**Candida albicans RPS10 (Small ribosomal subunit protein eS10) [A0A1D8PI15]**

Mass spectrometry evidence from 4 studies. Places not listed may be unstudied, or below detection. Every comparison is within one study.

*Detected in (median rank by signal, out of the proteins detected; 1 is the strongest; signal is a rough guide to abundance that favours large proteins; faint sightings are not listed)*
• cultured cells — rank 92 of 3600 (3 studies, 10 to 120)
• bone marrow-derived macrophages (Mus musculus with Candida albicans) — rank 420 of 9300 (1 study)

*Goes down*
• Lee medium vs YNB minimal medium, in Candida albicans SC5314 cells: 1.8x (n=4)